**MG 20:5**

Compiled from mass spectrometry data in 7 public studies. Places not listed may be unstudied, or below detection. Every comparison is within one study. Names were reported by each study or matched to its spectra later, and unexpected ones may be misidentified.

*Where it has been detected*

* skeletal muscle (Danio rerio)	1 study
* liver (Macaca fascicularis)	1 study
* hepatic portal vein serum (Macaca fascicularis)	1 study
* cecum (Mus musculus)	1 study
* cecum (Mus musculus with Bacteroides thetaiotaomicron)	1 study
* blood plasma (Mus musculus)	1 study
* feces (Mus musculus)	1 study
* liver (Mus musculus)	1 study
* liver tumor (Mus musculus)	1 study

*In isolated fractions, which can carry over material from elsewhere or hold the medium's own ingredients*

* SH-SY5Y cells, endolysosomes (Homo sapiens)	1 study

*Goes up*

* 30 h after C. difficile challenge vs before challenge [cecal content of cefoperazone-treated adult C57BL/6 mice]: 5.2-fold (n=7)

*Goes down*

* SPT knockout B. thetaiotaomicron vs wild-type B. thetaiotaomicron colonization [caecal samples of germ-free C57BL/6 mice colonized with Bacteroides thetaiotaomicron]: 3.6-fold (n=6)